== Arabidopsis thaliana Actin cross-linking protein (DUF569) (At1g59710) ==

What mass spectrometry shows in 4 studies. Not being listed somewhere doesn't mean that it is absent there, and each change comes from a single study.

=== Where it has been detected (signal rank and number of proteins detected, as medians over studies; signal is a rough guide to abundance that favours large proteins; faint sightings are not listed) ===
seedling | rank 2800 of 6300 (2 studies, 1700 to 3900)
whole plant | rank 6300 of 10000 (1 study)

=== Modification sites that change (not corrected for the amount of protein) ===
S196 phosphorylation (AT1G59710): phosphate vs phosphate-starved, in Arabidopsis thaliana suspension cell cultures: 2.6x higher (n=4)
S199 phosphorylation (AT1G59710): phosphate vs phosphate-starved, in Arabidopsis thaliana suspension cell cultures: 4.4x higher (n=4)
S199 phosphorylation (AT1G59710): phosphate vs phosphite, in Arabidopsis thaliana suspension cell cultures: 4.9x higher (n=3)
S204 phosphorylation (AT1G59710): phosphate vs phosphate-starved, in Arabidopsis thaliana suspension cell cultures: 2.9x higher (n=4)
S204 phosphorylation (AT1G59710): phosphate vs phosphite, in Arabidopsis thaliana suspension cell cultures: 4.2x higher (n=3)